== STAB1 (Stabilin-1), Homo sapiens ==

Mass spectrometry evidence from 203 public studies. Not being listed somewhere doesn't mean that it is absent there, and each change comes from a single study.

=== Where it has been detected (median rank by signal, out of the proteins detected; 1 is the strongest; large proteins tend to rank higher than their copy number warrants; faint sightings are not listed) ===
TEX cells: no. 170 of 6800 (1 study)
CD34+ bone marrow cells: no. 140 of 4100 (1 study)
synovial membrane: no. 230 of 7000 (1 study)
KG-1a cells: no. 270 of 6000 (1 study)
iPSC-derived macrophages: no. 260 of 5300 (3 studies, 190 to 700)
liver sinusoidal endothelial cells: no. 310 of 6800 (1 study)
monocyte-derived macrophages: no. 370 of 5700 (3 studies, 150 to 810)
pleura: no. 370 of 5500 (1 study)
arterial media: no. 180 of 670 (1 study)
dermal microvascular endothelial cells: no. 610 of 6500 (1 study)
lung microvascular endothelial cells: no. 600 of 4600 (1 study)
monocyte-derived dendritic cells: no. 440 of 2100 (1 study)
iPSC-derived microglia: no. 740 of 4800 (4 studies, 150 to 1400)
intestine: no. 600 of 2600 (1 study)
spleen: no. 690 of 3200 (1 study)
liver endothelial cells: no. 1200 of 8400 (1 study)
blood outgrowth endothelial cells: no. 1200 of 8300 (1 study)
dermis: no. 660 of 2500 (2 studies, 91 to 1200)
thoracic aorta: no. 1100 of 6800 (1 study)
carotid atherosclerotic plaque: no. 750 of 3000 (2 studies, 580 to 920)
dermal lymphatic endothelial cells: no. 940 of 4600 (1 study)
peripheral blood leukocytes: no. 890 of 4100 (1 study)
carotid artery: no. 650 of 2200 (1 study)
brain microvascular endothelial cells: no. 1100 of 6500 (2 studies, 700 to 1600)
nasal mucosa: no. 900 of 4000 (1 study)
cardiac endothelial cells: no. 1400 of 8400 (1 study)
blood: no. 470 of 950 (1 study)
bile duct: no. 1000 of 4600 (1 study)
ME-1 cells: no. 1200 of 5800 (1 study)
endothelial cells: no. 1000 of 4300 (1 study)
trigeminal ganglion: no. 750 of 2300 (1 study)
endothelial colony forming cells: no. 1500 of 8300 (1 study)
lung endothelial cells: no. 1500 of 8500 (1 study)
kidney endothelial cells: no. 1600 of 8500 (1 study)
HUVEC: no. 1400 of 6300 (6 studies, 750 to 6300)
umbilical vein endothelial cells: no. 1400 of 5900 (3 studies, 940 to 1900)
brain endothelial cells: no. 1700 of 8500 (1 study)
circulating osteoprogenitor cells: no. 980 of 2900 (1 study)
blood plasma: no. 580 of 920 (2 studies, 480 to 670)
NB4 cells: no. 1500 of 6000 (1 study)
meninges: no. 1000 of 2800 (2 studies, 520 to 1600)
KG-1 cells: no. 1600 of 6000 (1 study)
visceral adipose tissue: no. 1000 of 2400 (2 studies, 850 to 1200)
adrenal gland: no. 1700 of 6300 (3 studies, 1400 to 1900)
iPSC-derived endothelial cells: no. 1700 of 6700 (1 study)
subcutaneous adipose tissue: no. 1400 of 3900 (3 studies, 1300 to 2100)
aortic endothelial cells: no. 1700 of 6100 (2 studies, 1500 to 1900)
coronary artery endothelial cells: no. 1400 of 3900 (4 studies, 630 to 1700)
aortic valve: no. 1400 of 3800 (1 study)
cerebrospinal fluid: no. 890 of 1500 (2 studies, 890 to 900)
temporal artery: no. 1500 of 4200 (1 study)
acute myeloid leukemia cells: no. 1600 of 4300 (1 study)
AML blasts: no. 1800 of 5800 (2 studies, 980 to 2700)
internal thoracic artery endothelial cells: no. 1300 of 3000 (1 study)
skin: no. 1600 of 4200 (6 studies, 1100 to 3500)
colon: no. 1700 of 4600 (4 studies, 150 to 2600)
tumor: no. 2100 of 6200 (1 study)
peripheral blood leukemia cells: no. 2000 of 5600 (3 studies, 1100 to 2500)
melanoma: no. 2100 of 6100 (2 studies, 1600 to 2500)
breast tumor: no. 2000 of 5800 (2 studies, 1500 to 2600)
skull bone marrow: no. 1800 of 4300 (1 study)
pancreatic stroma: no. 2000 of 5300 (1 study)
urine: no. 1100 of 1700 (2 studies, 740 to 1500)
pancreatic tumor: no. 2600 of 8200 (2 studies, 2500 to 2600)
colon mucosa: no. 1700 of 3700 (4 studies, 1500 to 2200)
placental villi (Homo sapiens with Zika virus): no. 1600 of 3200 (1 study)
lung: no. 1900 of 4600 (6 studies, 1100 to 2800)
kidney cortex: no. 2200 of 6200 (1 study)
skull: no. 1900 of 4200 (2 studies, 680 to 3100)
thyroid gland: no. 1900 of 4100 (2 studies, 1600 to 2100)
liver: no. 2000 of 4800 (17 studies, middle half 1600 to 2900)
placental villi: no. 1700 of 3200 (1 study)
colon submucosa/wall: no. 1600 of 3000 (1 study)
craniopharyngioma: no. 1800 of 3600 (1 study)
appendix: no. 1400 of 2000 (1 study)
head and neck squamous cell carcinoma tumor: no. 2900 of 9200 (1 study)
2102Ep cells: no. 1700 of 3200 (1 study)
sonicate fluid: no. 1600 of 2700 (1 study)
placenta: no. 1600 of 2500 (1 study)
AML cells: no. 2300 of 5400 (2 studies, 1900 to 2700)
microglia: no. 2700 of 7200 (1 study)
liver metastasis: no. 2700 of 7000 (1 study)
foreskin fibroblasts: no. 1700 of 3000 (1 study)
MOLM-13 cells: no. 2000 of 3800 (1 study)
lung tumor: no. 2700 of 6600 (3 studies, 590 to 4300)
mitral valve: no. 1800 of 3000 (1 study)
femoral artery: no. 2000 of 3600 (1 study)
metastatic pancreatic ductal adenocarcinoma tumor: no. 2800 of 7000 (1 study)
oral squamous cell carcinoma: no. 2300 of 4600 (1 study)
monocytes: no. 2000 of 3400 (2 studies, 1800 to 2100)
infrarenal aorta: no. 1600 of 2300 (1 study)
iPSC-derived cardioids: no. 2400 of 4600 (1 study)
heart left ventricle: no. 2900 of 6800 (2 studies, 2800 to 2900)
exocrine pancreas parenchyma: no. 2700 of 5900 (1 study)
olfactory mucosa: no. 2000 of 3300 (1 study)
bone marrow: no. 2200 of 3800 (2 studies, 1200 to 3200)
exocrine pancreas: no. 3000 of 6700 (1 study)
lentoid bodies: no. 3500 of 8700 (1 study)
pelvis bone marrow: no. 2800 of 5500 (1 study)
vertebra bone marrow: no. 2800 of 5400 (1 study)
high-grade glioma: no. 2600 of 4600 (1 study)
urinary bladder: no. 2700 of 4600 (1 study)
skeletal muscle: no. 2800 of 5100 (1 study)
right atrial appendage: no. 2500 of 3900 (1 study)
kidney: no. 2700 of 4500 (3 studies, 2100 to 2800)
ovarian carcinoma: no. 2700 of 4400 (1 study)
breast: no. 2600 of 4200 (2 studies, 1500 to 3700)
colon goblet cells: no. 3300 of 6800 (1 study)
colorectal tumor: no. 3600 of 8000 (2 studies, 3600 to 3700)
pelvis: no. 3000 of 5400 (1 study)
myocardium: no. 3200 of 6000 (1 study)
jejunal mucosa: no. 3300 of 6400 (1 study)
bronchoalveolar lavage fluid: no. 2800 of 4600 (1 study)
choroid plexus organoids: no. 3300 of 6300 (1 study)
ovarian tumor: no. 3600 of 7300 (3 studies, 3000 to 4800)
medulloblastoma tumor: no. 3900 of 8300 (1 study)
esophagus: no. 3300 of 5900 (2 studies, 3100 to 3500)
peripheral blood AML blasts: no. 3200 of 5500 (1 study)
pancreatic neuroendocrine neoplasm: no. 3700 of 7000 (1 study)
vertebra: no. 3400 of 5700 (1 study)
left ventricle: no. 3500 of 6200 (3 studies, 2200 to 4700)
kidney tubulointerstitium: no. 3700 of 6800 (1 study)
kidney tubules: no. 3200 of 5000 (1 study)
A1847 cells: no. 3000 of 4400 (1 study)
peripheral blood mononuclear cells: no. 3600 of 5900 (1 study)
medulloblastoma: no. 4100 of 7700 (2 studies, 3800 to 4500)
placenta barrier model: no. 4000 of 7000 (1 study)
interventricular septum: no. 3600 of 5400 (1 study)
Merkel cell carcinoma xenograft tumor (Homo sapiens with Mus musculus): no. 5000 of 11000 (1 study)
left atrium: no. 3600 of 5300 (1 study)
cerebral organoids: no. 4000 of 6100 (1 study)
pancreatic islets: no. 4400 of 6900 (1 study)
MEG-01 cells: no. 4600 of 7300 (2 studies, 4400 to 4900)
leukemic stem/progenitor cells: no. 4800 of 7800 (1 study)
transplanted colon organoids: no. 4500 of 6700 (1 study)
CD34+ hematopoietic stem/progenitor cells: no. 4700 of 7000 (1 study)
mobilized peripheral blood CD34+ cells: no. 5300 of 8300 (1 study)

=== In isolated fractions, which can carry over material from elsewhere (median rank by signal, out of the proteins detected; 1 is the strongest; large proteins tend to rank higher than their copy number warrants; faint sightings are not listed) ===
cerebrospinal fluid, extracellular vesicles: no. 140 of 1300 (1 study)
KG-1a cells, SMA-resistant membranes: no. 260 of 2700 (1 study)
metastatic melanoma tissue, extracellular vesicles: no. 480 of 6000 (1 study)
blood plasma, depleted of abundant proteins: no. 410 of 2600 (2 studies, 320 to 490)
aorta, heparin cation exchange peak: no. 370 of 1900 (1 study)
brain microvascular endothelial cells, extracellular vesicles: no. 360 of 1500 (1 study)
aorta, anion exchange late peak: no. 400 of 1700 (1 study)
cerebral cortex, microvessels: no. 960 of 6100 (1 study)
aorta, whole extract: no. 560 of 2000 (1 study)
HUVEC, culture medium: no. 730 of 3100 (1 study)
liver, microsomes: no. 900 of 3800 (1 study)

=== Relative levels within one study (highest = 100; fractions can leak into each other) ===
KG-1a cells 100, ME-1 cells 22, NB4 cells 14, KG-1 cells 14, down to UT-7 cells 1
fractions of aorta: heparin cation exchange peak 100, anion exchange late peak 64, whole extract 38

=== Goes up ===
ARDS vs healthy control [sorted CD14++CD16- classical blood monocytes of adults]: 5.2-fold (n=4)
hESC-macrophage engraftment vs no macrophages, day 3 [engineered cardiac microtissues from human embryonic stem cell-derived cardiomyocytes and fibroblasts]: quantified only in Macrophage day 3 (n=7)
development group (neonates and infants) vs children and adults [brain microvessels isolated from post-mortem human cortex]: 2.2-fold (n=10)
severe alcohol-related hepatitis vs healthy liver [RIPA-soluble protein fraction of human liver tissue]: 2-fold (n=11)
idiopathic pulmonary fibrosis vs control [lung tissue biopsies from adult patients]: 2-fold (n=11)
M2a (M-CSF, then IL-4 and IL-13) vs M1 (GM-CSF, then LPS and IFN-γ) [primary human monocyte-derived macrophages differentiated in vitro from blood CD14+ monocytes]: 280-fold (n=4)
M2c (M-CSF, then IL-10) vs M1 (GM-CSF, then LPS and IFN-γ) [primary human monocyte-derived macrophages differentiated in vitro from blood CD14+ monocytes]: 270-fold (n=4)
miR-143 mimic vs scrambled control miRNA [primary human retinal endothelial cells]: 1.9-fold (n=4)

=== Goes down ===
thalidomide-degrader-resistant vs parental [human A1847 ovarian cancer cells]: quantified only in parental (n=4)
adrenocortical tumour vs normal adrenal tissue [adrenal gland tissue from children]: 2.4-fold (n=32)
quiescent (G0) vs cycling (G1) [human acute myeloid leukemia cells sorted by cell-cycle state]: 1.5-fold (n=3)
colon tumour vs non-tumour mucosa [extracellular vesicles isolated from the interstitium of human colon tissue]: 2.7-fold (n=10)
primary colorectal carcinoma vs normal adjacent mucosa [colon tissue of patients with metastatic colorectal cancer]: 6.3-fold (n=4)
colorectal cancer tumor vs adjacent normal tissue [colon tissue from colorectal cancer patients]: 2.9-fold (n=45)
colorectal adenocarcinoma vs matched benign colonic mucosa [colorectal adenocarcinoma tissue of colorectal cancer patients vs colonic mucosa of colorectal cancer patients]: 2.1-fold (n=15)
rosiglitazone vs solvent control [adipocytes differentiated in culture from stromal vascular fraction cells of human subcutaneous adipose tissue]: 1.9-fold (n=7)
LPS (100 ng/ml, 24 h) vs untreated [human iPSC-derived microglia from healthy control lines]: 3.8-fold (n=2, technical repeats)
hepatocellular carcinoma tumor vs adjacent non-tumor tissue [liver tissue from patients with hepatocellular carcinoma]: 4.7-fold (n=124)
liver metastasis vs normal adjacent colon mucosa [liver tissue of patients with metastatic colorectal cancer vs colon tissue of patients with metastatic colorectal cancer]: 6.8-fold (n=4)
M1 polarization (LPS + IFN-gamma) vs M2 polarization (IL-4 + IL-13) [in vitro polarized macrophages derived from blood monocytes of healthy donors]: 1400-fold (n=3)
periprosthetic joint infection vs non-infectious arthroplasty failure [sonicate fluid from arthroplasty components removed at revision surgery from people]: 1.9-fold (n=24)
postoperative leakage vs no leakage, day 3 after surgery [postoperative abdominal drain fluid from patients after pancreatic surgery]: 1.5-fold (n=14)
1 mM glyoxal (48 h) vs untreated [primary human umbilical vein endothelial cells (HUVEC)]: 2-fold (n=4)
laminar vs oscillatory shear stress [human umbilical vein endothelial cells (HUVEC) cultured under flow or static conditions]: 1.7-fold (n=4)

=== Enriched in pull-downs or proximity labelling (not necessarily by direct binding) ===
galectin-9 IP vs isotype IgG IP [anti-galectin-9 immunoprecipitates from human monocyte-derived dendritic cells vs anti-IgG isotype control immunoprecipitates from human monocyte-derived dendritic cells]: quantified only in Gal9 IP (n=3)

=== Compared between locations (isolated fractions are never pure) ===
heparin cation exchange peak vs protein extract [guanidine-HCl extracts of thoracic aortic aneurysm tissue from patients]: 2.4-fold higher (n=4)
blood outgrowth endothelial cells vs umbilical vein endothelial cells, both untreated [Homo sapiens]: 1.7-fold higher (n=3)
isolated cerebral vessels vs bulk cortical tissue [cortical brain tissue of healthy adult humans]: 17-fold higher (n=4)
extracellular vesicles vs input CSF [Homo sapiens cerebrospinal fluid]: 380-fold higher (n=2, technical repeats)
embryonic stem cells vs foreskin fibroblasts [Homo sapiens]: quantified only in Fibroblasts (n=3)
immortalized HCMEC/D3 cells vs primary HBMVEC [Homo sapiens]: 5.5-fold lower (n=3)
islets vs exocrine tissue, non-pregnant [Homo sapiens]: 1.8-fold lower (n=6)
stroma vs tumor epithelium [Homo sapiens]: 3.4-fold higher (n=15)